**Myristoyl-CoA**

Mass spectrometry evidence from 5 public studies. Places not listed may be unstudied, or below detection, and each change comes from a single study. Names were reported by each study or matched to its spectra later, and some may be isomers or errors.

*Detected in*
liver (Mus musculus) — 2 studies
infected red blood cells (Plasmodium falciparum with Homo sapiens) — 2 studies
embryo (Danio rerio) — 1 study
BT-474 cells (Homo sapiens) — 1 study
CAL-120 cells (Homo sapiens) — 1 study
HCC1806 cells (Homo sapiens) — 1 study
Hs 578T cells (Homo sapiens) — 1 study
MCF7 cells (Homo sapiens) — 1 study
MDA-MB-231 cells (Homo sapiens) — 1 study
MDA-MB-468 cells (Homo sapiens) — 1 study
SUM159PT cells (Homo sapiens) — 1 study
brain (Mus musculus) — 1 study
heart (Mus musculus) — 1 study
infected red blood cells (Plasmodium falciparum) — 1 study

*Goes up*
Fasnall (6 h) vs control — heart of adult female NSG mice — 3.9x (n=3)

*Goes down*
5 uM TVB-2640 vs untreated — human BT-474 breast cancer cells — 9.3x (n=3)
5 uM TVB-3166 vs untreated — human BT-474 breast cancer cells — 5.6x (n=3)
1 µM rotenone vs untreated (24 h) — human BT-474 breast cancer cells — 1.5x (n=3)
20 µM rotenone vs untreated (24 h) — human BT-474 breast cancer cells — 1.9x (n=3)
40 µM rotenone vs untreated (24 h) — human BT-474 breast cancer cells — 1.8x (n=3)
40 µM Fasnall vs vehicle — human BT-474 breast cancer cells — 1.8x (n=3)
200 nM GSK2194069 vs vehicle control — human BT-474 breast cancer cells — 4.1x (n=3)
500 nM GSK2194069 vs vehicle control — human BT-474 breast cancer cells — 6x (n=3)
40 uM Fasnall vs untreated — human BT-474 breast cancer cells (intracellular metabolites) — 2.7x (n=3)